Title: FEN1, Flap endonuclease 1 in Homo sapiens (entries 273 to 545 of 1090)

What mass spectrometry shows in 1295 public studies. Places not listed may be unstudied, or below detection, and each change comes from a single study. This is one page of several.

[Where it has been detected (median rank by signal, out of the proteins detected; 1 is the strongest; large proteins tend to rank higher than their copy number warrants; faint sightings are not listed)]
induced pluripotent stem cells	no. 780 of 7000 (20 studies, middle half 610 to 1000)
B-ALL cells	no. 400 of 1800 (1 study)
TIG-3 cells	no. 770 of 6700 (1 study)
HepG2 cells	no. 730 of 6000 (20 studies, middle half 540 to 1000)
pericytes (Homo sapiens with Human immunodeficiency virus 1 with Severe acute respiratory syndrome coronavirus 2)	no. 760 of 6500 (1 study)
H9 embryonic stem cells	no. 640 of 4600 (1 study)
pericytes (Homo sapiens with Severe acute respiratory syndrome coronavirus 2)	no. 770 of 6500 (1 study)
podocytes	no. 490 of 2700 (2 studies, 470 to 520)
Hep3B2.1-7 cells	no. 780 of 6600 (1 study)
iPSC-derived cardiomyocyte differentiation culture	no. 640 of 4400 (1 study)
colon cancer cells	no. 760 of 6100 (1 study)
HCC1937 cells	no. 620 of 4100 (1 study)
double-positive cells	no. 740 of 5800 (1 study)
CD4+ T cells	no. 710 of 5200 (4 studies, 470 to 900)
HGEK-16 gingival keratinocytes (Homo sapiens with Aggregatibacter actinomycetemcomitans)	no. 570 of 3300 (1 study)
MDA-MB-435 cells	no. 440 of 2000 (1 study)
SNU-C5 cells	no. 880 of 8000 (1 study)
gastric cancer cell lines	no. 860 of 7500 (1 study)
KM12L4a cells	no. 740 of 5600 (1 study)
A549 cells (Homo sapiens with Influenza B virus)	no. 720 of 5300 (1 study)
neuroblastoma cells	no. 520 of 2700 (2 studies, 450 to 580)
teratoma	no. 580 of 3400 (1 study)
HepAD38 cells	no. 660 of 4400 (1 study)
T cells	no. 620 of 3900 (6 studies, 260 to 800)
IMR-90 cells	no. 860 of 7500 (1 study)
low-grade serous ovarian carcinoma cell lines	no. 740 of 5500 (1 study)
peripheral blood leukemia cells	no. 750 of 5600 (3 studies, 750 to 800)
LS174T cells	no. 690 of 4700 (2 studies, 500 to 880)
HCT-15 cells	no. 770 of 5900 (2 studies, 290 to 1200)
CD8+ T cell clones	no. 540 of 2800 (1 study)
peripheral blood AML blasts	no. 750 of 5500 (1 study)
H4 neuroglioma cells	no. 600 of 3500 (1 study)
SK-MEL-28 cells	no. 850 of 7000 (2 studies, 810 to 890)
LN-18 cells	no. 480 of 2300 (1 study)
SK-N-SH cells (Homo sapiens with Severe acute respiratory syndrome coronavirus 2)	no. 690 of 4600 (1 study)
UM-UC-3 cells	no. 660 of 4100 (2 studies, 380 to 940)
KM12C cells	no. 840 of 6800 (1 study)
chronic lymphocytic leukemia cells	no. 630 of 3800 (3 studies, 510 to 1200)
NCH82 cells	no. 520 of 2600 (1 study)
trophoblast stem cells	no. 740 of 5200 (2 studies, 470 to 1000)
U1 cells (Homo sapiens with Human immunodeficiency virus 1)	no. 820 of 6400 (1 study)
brain endothelial cells	no. 950 of 8500 (1 study)
intermediate monocytes	no. 660 of 4100 (1 study)
glioblastoma stem cells	no. 600 of 3400 (1 study)
BPH1 cells	no. 410 of 1600 (1 study)
lymphoblastoid cells	no. 620 of 3600 (2 studies, 570 to 670)
MKN cells	no. 490 of 2200 (1 study)
VCaP cells	no. 820 of 6300 (2 studies, 670 to 980)
OKF6/TERT1 cells	no. 670 of 4100 (1 study)
Panc-1 cells	no. 780 of 5600 (8 studies, middle half 500 to 860)
MCF7 and T47D cells	no. 900 of 7400 (1 study)
PSN1 cells	no. 990 of 8900 (1 study)
UT-7 cells	no. 810 of 5900 (1 study)
SUM159PT cells	no. 790 of 5600 (6 studies, 460 to 1600)
JHOC-5 cells	no. 880 of 6900 (2 studies, 540 to 1200)
H1299 cells	no. 900 of 7300 (3 studies, 620 to 3200)
testis	no. 800 of 5700 (1 study)
MKN45 cells	no. 520 of 2400 (1 study)
pluripotent stem cell-derived neurons	no. 680 of 4100 (1 study)
LNCaP cells	no. 760 of 5000 (8 studies, middle half 500 to 900)
MDA-MB-436 cells	no. 440 of 1600 (1 study)
KM12SM cells	no. 890 of 6700 (1 study)
SK-N-SH cells (Homo sapiens with West Nile virus)	no. 620 of 3200 (1 study)
SK-N-SH cells (Homo sapiens with Japanese encephalitis virus)	no. 620 of 3200 (1 study)
fibroblasts (Homo sapiens with Human betaherpesvirus 5)	no. 910 of 6900 (1 study)
BEAS-2B cells	no. 550 of 2500 (3 studies, 410 to 560)
OVCAR-8 cells	no. 860 of 6000 (3 studies, 590 to 880)
HGEK-16 gingival keratinocytes (Homo sapiens with Aggregatibacter aphrophilus with Aggregatibacter actinomycetemcomitans)	no. 640 of 3300 (1 study)
hTERT-BJ-5ta fibroblasts	no. 530 of 2300 (1 study)
HGEK-16 gingival keratinocytes	no. 610 of 3100 (1 study)
ACH-3P cells	no. 570 of 2600 (1 study)
Caco-2 cells	no. 750 of 4500 (7 studies, 320 to 1700)
HMEC-1 cells	no. 650 of 3300 (1 study)
tumor pericytes	no. 840 of 5600 (1 study)
pericytes	no. 920 of 6500 (1 study)
A549 cells (Homo sapiens with Simian adenovirus Y25 with Severe acute respiratory syndrome coronavirus 2)	no. 910 of 6400 (1 study)
pelvis	no. 840 of 5400 (1 study)
low-density neutrophils	no. 650 of 3200 (1 study)
A549 cells (Homo sapiens with Human adenovirus C serotype 5)	no. 860 of 5600 (1 study)
triple-negative breast cancer cells	no. 550 of 2300 (1 study)
OV81.2 cells	no. 980 of 7200 (1 study)
HaCaT cells	no. 560 of 2300 (10 studies, middle half 410 to 620)
RD cells	no. 1000 of 7700 (2 studies, 510 to 1500)
RPTEC/TERT1 cells	no. 670 of 3300 (2 studies, 640 to 700)
2102Ep cells	no. 660 of 3200 (1 study)
DKFZ-BT66 cells	no. 880 of 5700 (1 study)
HSMM-C3 cells	no. 750 of 4100 (1 study)
H1975 cells	no. 640 of 3000 (1 study)
SK-N-SH cells	no. 680 of 3300 (1 study)
embryonic stem cells	no. 990 of 7100 (6 studies, 530 to 1300)
induced regulatory T cells	no. 700 of 3500 (1 study)
differentiated SH-SY5Y cells	no. 430 of 1300 (1 study)
neurons	no. 900 of 5800 (1 study)
colorectal cancer organoids	no. 940 of 6200 (3 studies, 420 to 1100)
cervical squamous cell carcinoma cells	no. 950 of 6300 (1 study)
ARPE-19 cells	no. 970 of 6600 (2 studies, 720 to 1200)
SW1990 cells	no. 1000 of 7000 (1 study)
liver sinusoidal endothelial cells	no. 990 of 6800 (1 study)
AML cells	no. 920 of 5800 (4 studies, 200 to 950)
HFF-1 cells (Homo sapiens with Human betaherpesvirus 5)	no. 850 of 5100 (1 study)
OE33 cells	no. 810 of 4600 (2 studies, 380 to 1200)
HGEK-16 gingival keratinocytes (Homo sapiens with Aggregatibacter aphrophilus)	no. 690 of 3300 (1 study)
blood neutrophils	no. 750 of 3800 (9 studies, middle half 730 to 800)
MO3.13 cells	no. 600 of 2400 (2 studies, 580 to 610)
HEK293T cells (Homo sapiens with Human immunodeficiency virus 1)	no. 340 of 800 (1 study)
umbilical vein endothelial cells	no. 890 of 5400 (5 studies, 550 to 2000)
NBL-S cells	no. 760 of 3900 (1 study)
hTERT RPE-1 cells	no. 1000 of 7100 (3 studies, 1000 to 1100)
SK-HEP-1 cells	no. 740 of 3600 (1 study)
bone marrow plasma cells	no. 870 of 4900 (2 studies, 790 to 940)
MFM223 and MDA-MB-231 cells	no. 1000 of 6900 (1 study)
Capan-2 cells	no. 600 of 2400 (3 studies, 570 to 640)
Expi293F cells	no. 720 of 3400 (1 study)
HUVEC	no. 990 of 6300 (6 studies, 760 to 2900)
ovarian clear cell carcinoma cells	no. 980 of 6100 (1 study)
kidney endothelial cells	no. 1200 of 8500 (1 study)
HK-2 cells (Homo sapiens with Severe acute respiratory syndrome coronavirus 2)	no. 830 of 4300 (1 study)
Patu-T cells	no. 670 of 2800 (1 study)
NCI-H1650 cells	no. 740 of 3300 (1 study)
SK-BR-3 cells	no. 950 of 5600 (3 studies, 610 to 960)
NCI-H2030 cells	no. 960 of 5600 (2 studies, 860 to 1100)
luminal progenitor cells	no. 980 of 5800 (1 study)
SK-N-BE(2)-C cells	no. 880 of 4700 (1 study)
SU-DIPGXIII cells	no. 660 of 2600 (1 study)
NCI-H1568 cells	no. 1100 of 7200 (1 study)
SUP-T1 cells	no. 680 of 2700 (2 studies, 580 to 780)
BxPC-3 cells	no. 760 of 3300 (3 studies, 640 to 760)
neutrophils	no. 700 of 2900 (5 studies, 260 to 1500)
H1688 cells	no. 610 of 2200 (1 study)
cerebral organoids	no. 970 of 5400 (9 studies, middle half 700 to 1200)
Hs 578T cells	no. 1000 of 5600 (2 studies, 660 to 1300)
U-87 MG cells	no. 960 of 5200 (4 studies, 590 to 1200)
PANC-1 and stellate cell co-culture	no. 630 of 2200 (1 study)
MDA-MB-415 cells	no. 850 of 4000 (1 study)
peripheral blood mononuclear cells	no. 1000 of 5900 (5 studies, 640 to 1700)
neural stem cell spheroids	no. 690 of 2600 (1 study)
LGG275 astrocytoma cells	no. 980 of 5300 (1 study)
NLF cells	no. 800 of 3600 (1 study)
colon organoids	no. 780 of 3300 (3 studies, 780 to 1100)
BJ-5ta cells	no. 1100 of 6400 (1 study)
colorectal adenoma	no. 980 of 5200 (2 studies, 850 to 1100)
MIA PaCa-2 cells	no. 970 of 5100 (13 studies, middle half 830 to 1300)
lung endothelial cells	no. 1300 of 8500 (1 study)
TEX cells	no. 1100 of 6800 (1 study)
iPSC-derived myoblasts	no. 1000 of 5700 (1 study)
NUGC-4 cells	no. 670 of 2300 (1 study)
AGS cells	no. 1000 of 5300 (3 studies, 900 to 1200)
PC-3 and PC-3M cells	no. 720 of 2600 (1 study)
DKFZ-BT40 cells	no. 1000 of 5600 (1 study)
SNU-423 cells	no. 1100 of 6600 (1 study)
ovarian tumor	no. 1200 of 7300 (3 studies, 1000 to 1900)
AsPC-1 cells	no. 890 of 4000 (3 studies, 560 to 1000)
lentoid bodies	no. 1300 of 8700 (1 study)
HPAF-II cells	no. 740 of 2700 (3 studies, 680 to 760)
tumor	no. 1100 of 6200 (1 study)
tonsil	no. 1000 of 5000 (1 study)
RPE1 cells	no. 790 of 3000 (5 studies, 300 to 1300)
bone marrow leukemic blasts	no. 670 of 2200 (1 study)
NCI-H23 cells	no. 1100 of 5400 (2 studies, 570 to 1600)
RMG-1 cells	no. 730 of 2500 (1 study)
HFF-1 cells	no. 990 of 4700 (4 studies, 820 to 1600)
LM2 cells	no. 1200 of 7400 (1 study)
BE(2)-C cells	no. 1100 of 5400 (2 studies, 980 to 1200)
HFFF-TERT fibroblasts (Homo sapiens with Vaccinia virus)	no. 1200 of 6900 (2 studies)
bone marrow	no. 900 of 3800 (2 studies, 840 to 960)
MEG-01 cells	no. 1300 of 7300 (2 studies, 710 to 1800)
iPSC-derived cardioids	no. 1000 of 4600 (1 study)
skull bone marrow	no. 970 of 4300 (1 study)
HK-2 cells	no. 1000 of 4600 (2 studies, 540 to 1500)
iPS cells	no. 860 of 3400 (5 studies, 810 to 1100)
HSC-6 cells	no. 840 of 3200 (1 study)
SF188 cells	no. 780 of 2800 (1 study)
cultured breast cell line	no. 1200 of 6900 (1 study)
HFFF-TERT fibroblasts	no. 1200 of 6900 (2 studies, 1200 to 1300)
ChiPS4 cells	no. 930 of 3900 (1 study)
RD cells (Homo sapiens with Enterovirus A71)	no. 770 of 2600 (1 study)
C1R cells	no. 720 of 2200 (1 study)
KGN cells	no. 970 of 4100 (3 studies, 690 to 1400)
PL45 cells	no. 760 of 2500 (1 study)
JSQ-3 cells	no. 870 of 3300 (1 study)
blastocyst	no. 1200 of 5800 (1 study)
pancreatic ductal adenocarcinoma cells	no. 580 of 1400 (1 study)
CHP-212 cells	no. 670 of 1900 (1 study)
fibroblasts (Homo sapiens with Murine respirovirus)	no. 1300 of 7300 (1 study)
VM-Cub-1 cells	no. 750 of 2400 (1 study)
HPAC cells	no. 760 of 2400 (3 studies, 580 to 1000)
NCI-H838 cells	no. 870 of 3100 (1 study)
rectal cancer	no. 990 of 4000 (1 study)
cancer-associated fibroblasts	no. 1300 of 6700 (2 studies, 950 to 1600)
acute myeloid leukemia cells	no. 1000 of 4300 (1 study)
Huh7 cells (Homo sapiens with Zika virus)	no. 670 of 1800 (1 study)
monocytes (Homo sapiens with Zika virus)	no. 840 of 2800 (1 study)
pancreatic β-like cell spheroids	no. 770 of 2400 (1 study)
CFPAC-1 cells	no. 740 of 2200 (2 studies, 640 to 840)
SUIT-2 cells	no. 760 of 2300 (2 studies, 750 to 780)
CD4+CCR6+ T cells	no. 1100 of 5000 (1 study)
T2 cells	no. 1100 of 4700 (1 study)
regulatory T cells	no. 890 of 3100 (1 study)
OSU-CLL cells	no. 470 of 840 (1 study)
UPMM3 cells	no. 920 of 3200 (1 study)
kidney organoids	no. 1000 of 3800 (2 studies, 970 to 1000)
skull	no. 1200 of 5100 (1 study)
HEK293T cells (Homo sapiens with Human immunodeficiency virus 2)	no. 460 of 820 (1 study)
brain microvascular endothelial cells	no. 1100 of 4900 (5 studies, 960 to 1300)
astrocytes (Homo sapiens with Human immunodeficiency virus 1 with Severe acute respiratory syndrome coronavirus 2)	no. 1200 of 5600 (1 study)
iPSC-derived neural stem cells (Homo sapiens with Zika virus)	no. 640 of 1500 (1 study)
epithelial cells	no. 880 of 2900 (1 study)
THP-1 cells (Homo sapiens with Mycobacterium marinum)	no. 910 of 3100 (1 study)
HCC827 cells	no. 1100 of 4500 (2 studies, 590 to 1600)
GP2d cells	no. 1300 of 6200 (1 study)
A-498 cells	no. 1200 of 5300 (2 studies)
Caki-2 cells	no. 950 of 3300 (1 study)
iPSC-derived cortical neurons	no. 1200 of 5500 (2 studies, 780 to 1700)
MCF10A cells	no. 1100 of 4500 (10 studies, middle half 880 to 1200)
iPSC-derived neuronal cells	no. 1500 of 7600 (1 study)
CD8+ T cells	no. 860 of 2600 (3 studies, 500 to 1400)
HMy2.C1R cells	no. 1500 of 7700 (1 study)
UMRC-2 cells	no. 830 of 2400 (1 study)
MRC-5 cells	no. 1200 of 4700 (2 studies, 500 to 1800)
pancreatic stellate cells	no. 1100 of 4200 (1 study)
iPSC-derived neurons	no. 1400 of 6800 (6 studies, 330 to 2700)
bone marrow stromal stem cells	no. 1000 of 3700 (1 study)
aortic endothelial cells	no. 1300 of 6100 (2 studies, 1200 to 1500)
BT40 cells	no. 1200 of 4600 (1 study)
iPSC-derived neural cells	no. 1600 of 8300 (1 study)
lung microvascular endothelial cells	no. 1200 of 4600 (1 study)
CuFi-5 cells	no. 1000 of 3700 (1 study)
brainstem organoids	no. 940 of 3000 (1 study)
HFFF-TERT fibroblasts (Homo sapiens with human cytomegalovirus)	no. 1300 of 5800 (1 study)
OE19 cells	no. 980 of 3200 (1 study)
ECRF24 cells	no. 1000 of 3300 (1 study)
monocytes	no. 940 of 2900 (4 studies, 640 to 1100)
limbal epithelial stem cells	no. 1100 of 4100 (1 study)
lung adenocarcinoma cells	no. 1500 of 7100 (2 studies, 560 to 2400)
astrocytes (Homo sapiens with Severe acute respiratory syndrome coronavirus 2)	no. 1300 of 5600 (1 study)
SNU-387 cells	no. 1400 of 6300 (2 studies, 890 to 1900)
urothelial tumoroids	no. 1100 of 3800 (1 study)
renal proximal tubular epithelial cells (Homo sapiens with BK polyomavirus)	no. 1500 of 7500 (1 study)
iPSC-derived dopaminergic neurons	no. 1700 of 8800 (1 study)
brain organoids (Homo sapiens with Oropouche virus)	no. 1300 of 5200 (1 study)
H1792 cells	no. 960 of 2900 (1 study)
memory T cells	no. 1300 of 5500 (1 study)
patient-derived tumoroids	no. 1500 of 6600 (1 study)
BT12 cells	no. 880 of 2400 (1 study)
jejunal enteroids	no. 1500 of 6700 (1 study)
CHLA-266 cells	no. 950 of 2700 (1 study)
pancreatic cancer cell lines	no. 1100 of 3500 (1 study)
pancreatic duct-like organoids	no. 1300 of 5200 (2 studies)
iPSC-derived neural stem cells	no. 710 of 1500 (1 study)
Caki-1 cells	no. 970 of 2800 (2 studies, 840 to 1100)
induced neurons	no. 1400 of 5900 (5 studies, 1200 to 1600)
low-grade serous ovarian cancer cells	no. 1100 of 3400 (1 study)
SCaBER cells	no. 1400 of 5400 (1 study)
MUTZ-3 cells	no. 1200 of 4200 (1 study)
THP-1 macrophages	no. 1300 of 4800 (8 studies, middle half 770 to 1500)
iPSC-derived neural stem cells (Homo sapiens with Dengue virus)	no. 720 of 1500 (1 study)
bone marrow mesenchymal stem cells	no. 1400 of 5500 (2 studies, 1100 to 1700)
fibroblasts	no. 1400 of 5700 (6 studies, 460 to 2100)
dermal lymphatic endothelial cells	no. 1300 of 4600 (1 study)
HFFF2 cells (Homo sapiens with Human betaherpesvirus 5)	no. 1600 of 6800 (1 study)
intestinal epithelial cell monolayers	no. 1400 of 5500 (1 study)
UPMD2 cells	no. 1100 of 3200 (1 study)
HFFF-TERT fibroblasts (Homo sapiens with Human betaherpesvirus 5)	no. 1600 of 7000 (2 studies, 1400 to 1800)
ACHN cells	no. 1100 of 3400 (1 study)
UPMM2 cells	no. 1000 of 3000 (1 study)
naive T cells	no. 1400 of 5400 (1 study)
myoblasts	no. 850 of 2000 (1 study)
retina	no. 1200 of 4100 (2 studies, 1000 to 1400)
HPDE cells	no. 970 of 2500 (1 study)
renal proximal tubular epithelial cells	no. 1700 of 7500 (1 study)
hippocampal graft (Homo sapiens with Mus musculus)	no. 1700 of 7600 (1 study)
iPSC-derived cardiomyocytes	no. 1300 of 4600 (8 studies, middle half 510 to 1500)
transplanted colon organoids	no. 1300 of 4700 (1 study)